== Homo sapiens INSR – Insulin receptor (entries 1 to 165 of 331) ==

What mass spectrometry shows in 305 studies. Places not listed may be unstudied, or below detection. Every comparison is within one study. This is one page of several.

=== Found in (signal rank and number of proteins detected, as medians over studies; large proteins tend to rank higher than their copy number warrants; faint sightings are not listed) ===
* D283 Med cells | no. 1100 of 9600 (1 study)
* NCI-H929 cells | no. 1100 of 8500 (1 study)
* KMS-34 cells | no. 890 of 4700 (1 study)
* COR-L24 cells | no. 1600 of 8500 (1 study)
* ARPE-19 cells | no. 1800 of 8300 (1 study)
* bile | no. 920 of 2000 (2 studies, 880 to 960)
* Kasumi-1 cells | no. 1400 of 4500 (1 study)
* Hep3B2.1-7 cells | no. 1800 of 6600 (1 study)
* JJN-3 cells | no. 2100 of 8400 (1 study)
* kidney tubulointerstitium | no. 1900 of 6800 (1 study)
* exocrine pancreas | no. 1800 of 5800 (2 studies, 1400 to 2100)
* metastatic pancreatic ductal adenocarcinoma tumor | no. 1900 of 7000 (1 study)
* MDA-MB-468 cells | no. 2200 of 8800 (2 studies, 1800 to 2600)
* interventricular septum | no. 1900 of 5400 (1 study)
* kidney cortex | no. 1800 of 4600 (2 studies, 1800 to 1900)
* GP2d cells | no. 2200 of 6200 (1 study)
* NALM-6 cells | no. 2500 of 8100 (1 study)
* THP-1 macrophages (Homo sapiens with Vaccinia virus) | no. 2400 of 7200 (1 study)
* T2 cells | no. 2000 of 4700 (1 study)
* HFFF2 cells (Homo sapiens with Human betaherpesvirus 5) | no. 2400 of 6800 (1 study)
* heart left ventricle | no. 2200 of 5500 (3 studies, 1600 to 3600)
* hepatocytes | no. 2200 of 5200 (2 studies, 2000 to 2400)
* Caco-2 cells | no. 2300 of 5200 (1 study)
* SNU-423 cells | no. 2600 of 6600 (1 study)
* trophectoderm-like cells | no. 3000 of 8600 (1 study)
* IMR-90 cells | no. 3000 of 8800 (1 study)
* naive pluripotent stem cells | no. 2100 of 4300 (1 study)
* TT cells | no. 2900 of 8100 (1 study)
* liver spheroids | no. 2500 of 5900 (1 study)
* placenta barrier model | no. 2800 of 7000 (1 study)
* OCI-AML2 cells | no. 1700 of 2700 (1 study)
* Merkel cell carcinoma xenograft tumor (Homo sapiens with Mus musculus) | no. 3500 of 11000 (1 study)
* kidney tubules | no. 2400 of 5000 (1 study)
* retinal pigment epithelium | no. 2900 of 7100 (1 study)
* cancer cell lines | no. 2900 of 7300 (1 study)
* fibroblasts (Homo sapiens with Human betaherpesvirus 5) | no. 2900 of 6900 (1 study)
* adrenal gland | no. 3000 of 6900 (2 studies, 2300 to 3600)
* mammary xenograft tumor (Homo sapiens with Mus musculus) | no. 3200 of 8100 (1 study)
* AMO-1 cells | no. 2600 of 5300 (1 study)
* hepatocyte-like cells | no. 2000 of 3300 (1 study)
* LS174T cells | no. 2800 of 6000 (1 study)
* nasal mucosa | no. 2300 of 4000 (1 study)
* embryonic stem cells | no. 3500 of 9300 (2 studies, 2900 to 4100)
* white matter | no. 3000 of 6900 (1 study)
* kidney | no. 2700 of 5400 (2 studies, 1900 to 3500)
* KYSE-270 cells | no. 3300 of 8300 (1 study)
* anterior lens capsule | no. 2700 of 5500 (1 study)
* RS4;11 cells | no. 2900 of 5800 (1 study)
* left ventricle | no. 3100 of 6700 (2 studies, 2900 to 3200)
* AML cells | no. 2900 of 6200 (2 studies, 1900 to 4000)
* Ishikawa cells | no. 3100 of 6800 (1 study)
* bone marrow plasma cells | no. 2900 of 5900 (1 study)
* cerebellum | no. 2300 of 3700 (1 study)
* pancreas | no. 3000 of 6300 (2 studies, 1900 to 4100)
* Huh7 cells (Homo sapiens with SARS coronavirus) | no. 3100 of 6500 (1 study)
* OCI-AML3 cells | no. 2800 of 5200 (2 studies, 1600 to 4000)
* OVCAR-8 cells | no. 3000 of 6000 (1 study)
* iPSC-derived neural cells | no. 3500 of 8300 (1 study)
* subcutaneous adipose tissue | no. 2400 of 3900 (1 study)
* induced hepatocytes | no. 3000 of 5900 (1 study)
* liver | no. 2800 of 5200 (10 studies, middle half 2500 to 3000)
* exocrine pancreas parenchyma | no. 3000 of 5900 (1 study)
* iPSC-derived cardioids | no. 2700 of 4600 (1 study)
* colon goblet cells | no. 3200 of 6800 (1 study)
* iPSC-derived retinal pigment epithelium | no. 3500 of 7600 (1 study)
* THP-1 cells | no. 3100 of 6100 (8 studies, middle half 2700 to 3400)
* KM12L4a cells | no. 3000 of 5600 (1 study)
* thoracic aorta | no. 3300 of 6800 (1 study)
* HCCLM3 cells | no. 3100 of 5800 (1 study)
* U937 cells | no. 3100 of 5800 (2 studies, 2100 to 4000)
* MOLM-13 cells | no. 3100 of 5800 (3 studies, 1400 to 3800)
* high-grade glioma | no. 2800 of 4600 (1 study)
* pancreatic neuroendocrine neoplasm | no. 3400 of 7000 (1 study)
* prefrontal cortex | no. 3900 of 8500 (1 study)
* EOL-1 cells | no. 3200 of 5900 (1 study)
* granulosa cells | no. 2800 of 4600 (1 study)
* 22Rv1 cells | no. 3600 of 7300 (1 study)
* LS180 cells | no. 4400 of 11000 (1 study)
* HepG2 cells | no. 3600 of 7200 (15 studies, middle half 2300 to 4600)
* MM.1S cells | no. 3300 of 5900 (5 studies, 2600 to 3500)
* HL-60 cells | no. 3200 of 5700 (1 study)
* myocardium | no. 3300 of 6000 (1 study)
* SH-SY5Y cells | no. 4200 of 9400 (4 studies, 3700 to 6000)
* right atrial appendage | no. 2700 of 3900 (1 study)
* bile duct | no. 2900 of 4600 (1 study)
* VL-17A cells | no. 3400 of 6100 (1 study)
* pancreatic tumor | no. 4000 of 8200 (2 studies, 3000 to 5000)
* heart | no. 2900 of 4200 (1 study)
* HFFF2 cells | no. 3600 of 6700 (1 study)
* pancreatic islets | no. 3400 of 5800 (2 studies, 2600 to 4100)
* entorhinal cortex | no. 3100 of 4800 (1 study)
* EBC-1 cells | no. 3800 of 7100 (1 study)
* Flp-In T-REx 293 cells | no. 4100 of 8300 (1 study)
* DAOY cells | no. 3800 of 7000 (1 study)
* induced pluripotent stem cells | no. 4000 of 7800 (6 studies, 3500 to 6300)
* THP-1 macrophages | no. 3400 of 5600 (3 studies, 2800 to 3600)
* HEK293 cells | no. 3900 of 7300 (15 studies, middle half 3500 to 4600)
* colorectal tumor | no. 4600 of 10000 (1 study)
* MV4-11 cells | no. 3800 of 6700 (5 studies, 1200 to 4200)
* A375 cells | no. 4000 of 7500 (2 studies, 2500 to 5400)
* MM6 cells | no. 3500 of 5900 (1 study)
* perirhinal cortex | no. 3200 of 4900 (1 study)
* Ewing sarcoma cells | no. 3900 of 7300 (1 study)
* blastocyst | no. 3500 of 5800 (1 study)
* Huh7 cells (Homo sapiens with MERS coronavirus) | no. 3900 of 6900 (1 study)
* breast | no. 4000 of 7300 (1 study)
* HAP1 cells | no. 4000 of 7200 (5 studies, 2000 to 5600)
* KBM-7 cells | no. 4100 of 7500 (1 study)
* Ramos cells | no. 3900 of 6600 (1 study)
* primary hepatocytes | no. 3500 of 5400 (2 studies, 3200 to 3800)
* liver endothelial cells | no. 4500 of 8400 (1 study)
* LM2 cells | no. 4200 of 7400 (1 study)
* cardiac endothelial cells | no. 4500 of 8400 (1 study)
* embryoid bodies | no. 4200 of 7200 (1 study)
* cervical squamous cell carcinoma cells | no. 3900 of 6300 (1 study)
* SD-1 cells | no. 3700 of 5700 (1 study)
* transplanted colon organoids | no. 4100 of 6700 (1 study)
* A549 cells | no. 4300 of 7500 (5 studies, 2600 to 5600)
* AsPC-1 cells | no. 4100 of 6700 (1 study)
* TEX cells | no. 4100 of 6800 (1 study)
* PEO1 cells | no. 3900 of 6300 (1 study)
* gastric cancer cell lines | no. 4300 of 7500 (1 study)
* lung | no. 4900 of 9800 (2 studies, 3400 to 6400)
* JeKo-1 cells | no. 3700 of 5500 (1 study)
* fibroblasts | no. 4100 of 6800 (1 study)
* pancreatic cancer cells | no. 4000 of 6300 (3 studies, 2300 to 4700)
* colon | no. 3900 of 5600 (2 studies, 3100 to 4600)
* cerebral cortex | no. 3800 of 5600 (1 study)
* Mono-Mac-6 cells | no. 4000 of 6000 (1 study)
* ML-2 cells | no. 3900 of 5800 (1 study)
* brain | no. 4100 of 6300 (1 study)
* germinal vesicle oocytes | no. 4000 of 6000 (1 study)
* VCaP cells | no. 4400 of 7100 (1 study)
* OCI-AML5 cells | no. 4000 of 5900 (1 study)
* OPM-2 cells | no. 4700 of 8100 (1 study)
* HEK293T cells | no. 4500 of 7500 (8 studies, middle half 3400 to 5100)
* PL-21 cells | no. 4000 of 5700 (1 study)
* dermal microvascular endothelial cells | no. 4300 of 6500 (1 study)
* SIG-M5 cells | no. 4100 of 5800 (1 study)
* U2OS cells | no. 4500 of 7100 (2 studies, 2900 to 6100)
* SEM cells | no. 4800 of 8100 (1 study)
* MCF10A cells | no. 4800 of 7800 (2 studies, 4000 to 5500)
* intestinal organoid monolayers (Homo sapiens with microbial community) | no. 4300 of 6300 (1 study)
* MCF7 cells | no. 4700 of 7800 (3 studies, 1800 to 5300)
* cardiac organoids | no. 4400 of 6600 (1 study)
* T-REx-293 cells | no. 5200 of 8900 (1 study)
* fibroblasts (Homo sapiens with human cytomegalovirus) | no. 4500 of 6600 (1 study)
* K562 cells | no. 5000 of 8100 (1 study)
* iPSC-derived cardiomyocytes | no. 5100 of 8800 (2 studies, 4400 to 5900)
* prostate cancer cells | no. 5400 of 9600 (1 study)
* PSN1 cells | no. 5200 of 8900 (1 study)
* SK-MEL-28 cells | no. 5700 of 11000 (1 study)
* iPSC-derived cardiac cells | no. 4600 of 6800 (1 study)
* liver metastasis | no. 4700 of 7000 (1 study)
* PC-3 cells | no. 5100 of 8300 (2 studies, 5100 to 5200)
* blood outgrowth endothelial cells | no. 5100 of 8300 (1 study)
* NCI-H1568 cells | no. 4800 of 7200 (1 study)
* OV231 cells | no. 4800 of 7200 (1 study)
* HEK293 Flp-In cells | no. 5200 of 8400 (1 study)
* HCT116 cells | no. 5000 of 7800 (5 studies, 4400 to 5500)
* aortic endothelial cells | no. 5200 of 8600 (1 study)
* medulloblastoma | no. 5200 of 8200 (1 study)
* Huh7 cells | no. 5000 of 7600 (7 studies, 2600 to 6100)
* medulloblastoma tumor | no. 5300 of 8300 (1 study)
* T-ALL cells | no. 5000 of 7500 (1 study)